Hsc70-interacting protein (St13), Mus musculus (entries 1 to 266 of 532)

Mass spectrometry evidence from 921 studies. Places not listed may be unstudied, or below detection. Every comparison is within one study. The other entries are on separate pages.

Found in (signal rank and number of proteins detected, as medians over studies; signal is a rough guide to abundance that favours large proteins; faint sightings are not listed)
mini-oocytes  #32 of 6000 (1 study)
full-grown oocytes  #62 of 3200 (2 studies, 54 to 71)
gonadal adipose tissue  #90 of 6400 (1 study)
germinal vesicle oocytes  #79 of 3800 (2 studies, 74 to 84)
lung adenocarcinoma cells  #99 of 5500 (1 study)
E0771 cells  #120 of 6000 (1 study)
pluripotent stem cells  #130 of 7000 (1 study)
round spermatids  #140 of 6100 (2 studies, 99 to 180)
Neuro-2a cells  #140 of 5200 (4 studies, 100 to 170)
renal proximal tubule cells  #86 of 2000 (1 study)
spinal cord stem cell cultures  #150 of 4900 (1 study)
MII oocytes  #130 of 3800 (4 studies, 93 to 200)
1-cell embryo  #98 of 2000 (2 studies, 88 to 110)
activated splenocytes  #160 of 5000 (1 study)
late 1-cell embryo  #160 of 5200 (2 studies, 130 to 190)
C2C12 cells  #180 of 6100 (2 studies)
2-cell embryo  #100 of 1800 (2 studies, 98 to 100)
visceral adipose tissue  #190 of 6300 (2 studies, 140 to 230)
metaphase II oocytes  #97 of 1600 (1 study)
midbrain  #170 of 5100 (1 study)
induced regulatory T cells  #150 of 3800 (1 study)
oocytes  #110 of 2000 (8 studies, middle half 80 to 190)
late 2-cell embryo  #180 of 5200 (2 studies, 140 to 220)
4-cell embryo  #100 of 1700 (4 studies, 91 to 150)
large intestine  #220 of 7300 (1 study)
neocortex  #190 of 5100 (1 study)
pancreatic cancer cells  #220 of 7100 (1 study)
small cell lung cancer cells  #200 of 5700 (1 study)
morula  #130 of 2400 (4 studies, 82 to 180)
BV-2 cells  #210 of 6000 (5 studies, 200 to 640)
8-cell embryo  #120 of 1900 (4 studies, 100 to 160)
microglia  #210 of 5600 (10 studies, middle half 180 to 350)
testis  #200 of 5200 (9 studies, middle half 130 to 240)
peripheral nerve  #150 of 2900 (1 study)
epididymal white adipose tissue  #200 of 4800 (5 studies, 140 to 460)
3T3-L1 adipocytes  #160 of 3000 (1 study)
lens  #170 of 3100 (2 studies, 160 to 170)
spinal cord neural stem cells  #220 of 5400 (1 study)
NSC-34 cells  #240 of 6300 (1 study)
Renca cells  #93 of 920 (1 study)
embryo  #230 of 5400 (2 studies, 140 to 320)
IMG microglial cells  #270 of 7700 (2 studies, 240 to 310)
cultured microglia  #260 of 7000 (1 study)
somites  #280 of 7500 (1 study)
oocytes and preimplantation embryos  #160 of 2600 (1 study)
subcutaneous adipose tissue  #260 of 6200 (2 studies, 240 to 290)
MH22a cells  #270 of 6300 (1 study)
CLU177 cells  #220 of 4100 (1 study)
MEF cells  #240 of 5100 (1 study)
gonadal white adipocytes  #300 of 7600 (1 study)
posterior presomitic mesoderm  #300 of 7400 (1 study)
immortalized bone marrow-derived macrophages  #230 of 4400 (5 studies, 170 to 340)
anterior presomitic mesoderm  #300 of 7500 (1 study)
Hepa 1-6 cells  #270 of 6100 (2 studies, 260 to 290)
skin fibroblasts  #260 of 5400 (1 study)
iKras PDAC cells  #260 of 5100 (1 study)
cortical GFP-negative cells  #230 of 3900 (2 studies, 200 to 260)
thymus  #320 of 7800 (3 studies, 260 to 400)
NCU10K cells  #220 of 3600 (1 study)
dorsal root ganglion  #330 of 7900 (3 studies, 290 to 650)
peritoneal mast cells  #250 of 4700 (1 study)
peritoneal macrophages  #300 of 6800 (1 study)
Hoxb8 progenitor cells  #260 of 4800 (1 study)
NIH-3T3 cells  #250 of 4100 (10 studies, middle half 220 to 260)
embryonic stem cells  #270 of 4900 (26 studies, middle half 230 to 320)
neuroblastoma tumor  #350 of 8200 (2 studies, 310 to 400)
BMA3.1A7 cells  #290 of 5500 (1 study)
kidney medullary cells  #260 of 4200 (1 study)
lung tumor-derived cells  #170 of 1800 (1 study)
hematopoietic progenitor cells  #320 of 6600 (1 study)
MutuDC cells  #330 of 6400 (1 study)
pancreatic epithelial cells  #300 of 5400 (1 study)
subcutaneous white adipose tissue  #320 of 6100 (3 studies, 120 to 410)
adipose tissue  #340 of 6500 (1 study)
Ba/F3 cells  #310 of 4900 (3 studies, 290 to 400)
pancreatic cancer organoids  #310 of 5100 (1 study)
head  #330 of 5800 (1 study)
lung fibroblasts  #370 of 7100 (1 study)
GT1-7 cells  #270 of 3700 (1 study)
ML-1 cells  #370 of 7000 (1 study)
pancreatic islets  #330 of 5500 (7 studies, 220 to 760)
abscess interface (Mus musculus with Staphylococcus aureus)  #210 of 2200 (1 study)
sciatic nerve  #330 of 5500 (6 studies, 160 to 840)
cultured hippocampal neurons  #300 of 4400 (1 study)
ovary  #380 of 6900 (2 studies, 370 to 390)
hepatoma cells  #430 of 8600 (1 study)
mIMCD-3 cells  #330 of 5100 (2 studies, 280 to 380)
embryonic cerebral cortex  #360 of 6200 (2 studies, 350 to 380)
bEnd.3 cells  #340 of 5300 (2 studies, 280 to 400)
orthotopic ovarian tumor  #140 of 930 (1 study)
gastruloids  #340 of 5000 (1 study)
blood progenitor cells  #430 of 8300 (1 study)
AML12 cells  #300 of 4100 (3 studies, 240 to 340)
tail tendon  #230 of 2300 (1 study)
bone marrow pro/pre-B cells  #310 of 4200 (1 study)
pre-B cells  #270 of 3000 (2 studies, 230 to 300)
fibroblasts  #390 of 6400 (2 studies, 260 to 520)
inhibitory forebrain neurons  #300 of 3800 (1 study)
RAW264.7 cells (Mus musculus with Streptococcus suis)  #260 of 2800 (1 study)
MIN6 cells  #370 of 5600 (2 studies, 230 to 500)
neural progenitor cells  #240 of 2400 (3 studies, 230 to 240)
intestine  #440 of 7600 (3 studies, 280 to 780)
MPC3 cells  #250 of 2500 (1 study)
LLC cells  #370 of 5500 (1 study)
cardiac outflow tract  #400 of 6200 (1 study)
Th2 cells  #430 of 7200 (2 studies, 400 to 460)
embryonic fibroblasts  #360 of 4800 (26 studies, middle half 270 to 460)
C2C12 myotubes  #310 of 3700 (4 studies, 130 to 840)
CD4+ T cells  #400 of 6100 (9 studies, middle half 380 to 440)
tenocytes  #410 of 6200 (1 study)
neural stem cells  #310 of 3600 (4 studies, 170 to 460)
peritoneal exudate cells  #360 of 4700 (1 study)
spermatocytes  #440 of 7000 (1 study)
neural retina  #420 of 6200 (2 studies, 390 to 450)
splenic red pulp macrophages  #430 of 6400 (1 study)
CGR8 cells  #420 of 6000 (1 study)
lymph node T cells  #450 of 7000 (1 study)
B16-F10 cells  #470 of 7400 (1 study)
spleen T cells  #310 of 3300 (1 study)
cone photoreceptors  #180 of 1100 (1 study)
B16 cells  #410 of 5600 (1 study)
reprogrammed hepatocytes  #340 of 3800 (1 study)
activated B cells  #490 of 7800 (2 studies, 380 to 600)
C2C12 myoblasts  #230 of 1700 (1 study)
brainstem  #390 of 5000 (2 studies, 300 to 490)
Hoxb8-derived macrophages  #370 of 4300 (1 study)
macrophages  #420 of 5500 (2 studies, 220 to 610)
J774A.1 cells  #430 of 5900 (1 study)
T cells  #400 of 5100 (4 studies, 240 to 570)
sublingual gland  #350 of 3900 (1 study)
cortical cultures (Mus musculus with Human alphaherpesvirus 1)  #360 of 4100 (1 study)
mammary tumor cells  #300 of 2800 (2 studies, 190 to 410)
type II pneumocytes  #230 of 1600 (1 study)
astrocytes  #480 of 6800 (2 studies, 420 to 530)
hippocampal neurons  #500 of 7300 (2 studies, 260 to 730)
blood myeloid cells  #450 of 6000 (1 study)
immortalized macrophages  #340 of 3400 (2 studies, 170 to 520)
spleen  #460 of 6100 (13 studies, middle half 390 to 590)
RAW264.7 cells  #370 of 3800 (6 studies, 180 to 490)
cancer-associated fibroblasts  #440 of 5500 (1 study)
spleen B cells  #460 of 5900 (2 studies, 440 to 460)
sperm  #390 of 4200 (3 studies, 150 to 520)
glomeruli  #590 of 9700 (1 study)
cortical neurons  #420 of 4900 (9 studies, middle half 240 to 610)
CD8+ T cells  #480 of 6500 (15 studies, middle half 400 to 590)
spinal cord  #340 of 3300 (6 studies, 280 to 500)
muscle stem cells  #460 of 5900 (2 studies, 270 to 650)
small intestine  #470 of 6000 (2 studies, 310 to 620)
mast cells  #490 of 6600 (1 study)
primary hepatocytes  #430 of 4900 (2 studies, 310 to 540)
diaphragm  #480 of 6100 (1 study)
cortical astrocytes  #380 of 3900 (2 studies, 310 to 450)
prefrontal cortex  #460 of 5600 (4 studies, 380 to 720)
forebrain  #420 of 4700 (2 studies, 370 to 480)
preCFU-E bone marrow progenitors  #410 of 4400 (1 study)
kidney glomerulus  #590 of 8800 (1 study)
marginal zone B cells  #450 of 4900 (1 study)
splenic marginal zone B cells  #450 of 4900 (1 study)
Paneth cells (Mus musculus with Salmonella enterica)  #440 of 4600 (1 study)
Paneth cells  #440 of 4600 (1 study)
podocytes  #490 of 5500 (2 studies, 130 to 850)
prostate  #370 of 3100 (2 studies, 330 to 400)
retina  #370 of 3000 (16 studies, middle half 280 to 490)
blastocyst  #430 of 4200 (5 studies, 200 to 800)
leukemia stem cells  #520 of 6100 (2 studies, 260 to 780)
cortical cultures  #350 of 2700 (2 studies, 280 to 420)
Pfa1 cells  #430 of 4100 (1 study)
right atrium  #510 of 5500 (2 studies, 460 to 550)
ventral tegmental area  #390 of 3200 (1 study)
submandibular gland  #430 of 3900 (1 study)
cytotoxic T cells  #560 of 6600 (5 studies, 460 to 580)
kidney abscess (Mus musculus with Staphylococcus aureus)  #320 of 2100 (1 study)
preMegE bone marrow progenitors  #460 of 4200 (1 study)
liver sinusoidal endothelial cells  #580 of 6500 (1 study)
left atrium  #520 of 5300 (2 studies, 490 to 550)
stomach  #630 of 7700 (3 studies, 290 to 820)
thalamus  #510 of 5200 (2 studies, 460 to 570)
spermatogonia  #550 of 5900 (2 studies, 340 to 760)
olfactory bulb  #410 of 3200 (2 studies, 380 to 430)
muscle  #430 of 3500 (2 studies, 410 to 450)
LM3 cells  #550 of 5800 (1 study)
embryo head  #630 of 7400 (1 study)
seminal vesicle  #170 of 560 (1 study)
pericytes  #520 of 5000 (1 study)
cortex  #430 of 3400 (4 studies, 280 to 700)
forebrain excitatory neurons  #510 of 4700 (1 study)
lineage-negative bone marrow cells  #470 of 4000 (1 study)
natural killer cells  #510 of 4600 (1 study)
γδT17 cells  #580 of 6100 (1 study)
Pfa1 embryonic fibroblasts  #330 of 1900 (1 study)
trachea  #270 of 1300 (1 study)
osteoclasts  #450 of 3400 (1 study)
cortico-hippocampal neurons  #470 of 3800 (1 study)
cerebellum  #440 of 3200 (12 studies, middle half 320 to 510)
soleus muscle  #460 of 3500 (8 studies, middle half 430 to 480)
preosteoclasts  #580 of 5600 (1 study)
paw skin  #650 of 6900 (2 studies, 640 to 660)
kidney tubules  #610 of 6100 (2 studies, 500 to 720)
pancreatic beta cells  #410 of 2700 (2 studies, 390 to 440)
fetal liver HSPCs  #480 of 3800 (1 study)
bone marrow-derived macrophages  #480 of 3600 (13 studies, middle half 400 to 560)
primary myoblasts  #570 of 5000 (2 studies, 560 to 580)
hypothalamus  #510 of 3900 (9 studies, middle half 500 to 620)
lung  #580 of 5000 (21 studies, middle half 440 to 800)
N9 microglia  #650 of 6300 (1 study)
bone marrow inflammatory monocytes  #670 of 6700 (1 study)
activated CD4+ T cells  #560 of 4600 (2 studies, 540 to 580)
EpH4 cells  #350 of 1800 (1 study)
alveolar macrophages  #520 of 4000 (1 study)
CT26 cells  #380 of 2100 (1 study)
brain  #550 of 4400 (45 studies, middle half 420 to 720)
bone marrow stromal cells  #240 of 800 (1 study)
calvarial osteoblasts  #580 of 4800 (1 study)
splenic CD4+ T cells  #340 of 1700 (1 study)
lung tumor  #590 of 5000 (2 studies, 510 to 670)
retinal progenitor cells  #580 of 4700 (1 study)
Y1 cells  #500 of 3400 (1 study)
distal colon  #660 of 6000 (1 study)
right ventricle  #600 of 4800 (4 studies, 520 to 720)
hippocampus  #550 of 4100 (46 studies, middle half 370 to 660)
liver endothelial cells  #560 of 4100 (1 study)
activated T cells  #420 of 2300 (1 study)
lens fiber cells  #420 of 2300 (1 study)
naive CD4+ T cells  #520 of 3500 (4 studies, 67 to 1400)
thoracic aorta  #590 of 4400 (2 studies, 580 to 610)
striatum  #610 of 4600 (10 studies, middle half 420 to 690)
cerebral cortex  #610 of 4500 (15 studies, middle half 530 to 740)
naive CD8+ T cells  #630 of 4700 (2 studies, 550 to 700)
lymph node fibroblastic reticular cells  #480 of 2800 (1 study)
pancreas  #640 of 4800 (4 studies, 350 to 850)
hippocampal CA pyramidal cell layer  #570 of 3800 (1 study)
Hoxb8-FL cells  #470 of 2600 (1 study)
dentate gyrus granule cell layer  #570 of 3700 (1 study)
hematopoietic stem cells  #370 of 1500 (3 studies, 280 to 630)
corpus callosum  #680 of 5100 (2 studies, 580 to 780)
cardiomyocytes  #600 of 3900 (2 studies, 530 to 660)
brown adipose tissue  #590 of 3800 (12 studies, middle half 510 to 710)
bone marrow-derived dendritic cells  #520 of 2900 (2 studies, 490 to 540)
jejunum  #650 of 4500 (4 studies, 500 to 2200)
RIL-175 cells  #420 of 1900 (1 study)
femur  #780 of 6200 (1 study)
kidney  #670 of 4600 (28 studies, middle half 490 to 880)
left ventricle  #680 of 4700 (6 studies, 580 to 900)
KPK cells  #600 of 3700 (1 study)
ileum  #620 of 3800 (2 studies, 490 to 740)
liver  #660 of 4400 (98 studies, middle half 520 to 850)
Th17 cells  #680 of 4600 (2 studies, 390 to 960)
intestinal organoids  #680 of 4600 (3 studies, 470 to 690)
cortical neurons (Mus musculus with West Nile virus)  #700 of 4800 (1 study)
bone marrow-derived dendritic cells (Mus musculus with Murine coronavirus)  #510 of 2600 (1 study)
skin  #520 of 2600 (4 studies, 470 to 690)
granulosa cells  #570 of 3200 (1 study)
reticulocytes  #450 of 2000 (1 study)
nucleus accumbens  #420 of 1700 (4 studies, 360 to 480)
lung neutrophils  #650 of 4000 (2 studies, 510 to 790)
bone marrow  #690 of 4400 (4 studies, 480 to 930)
hepatocytes  #760 of 5300 (4 studies, 240 to 1400)
bone marrow monocytes  #670 of 4100 (1 study)
forearm bone  #840 of 6400 (1 study)
quadriceps muscle  #590 of 3100 (3 studies, 260 to 1800)
back skin  #640 of 3600 (1 study)
AML cells  #810 of 5600 (1 study)
mixed forebrain culture  #630 of 3300 (1 study)
proximal colon  #840 of 5900 (1 study)
brain endothelial cells  #660 of 3700 (6 studies, 260 to 1700)
heart  #640 of 3400 (35 studies, middle half 550 to 800)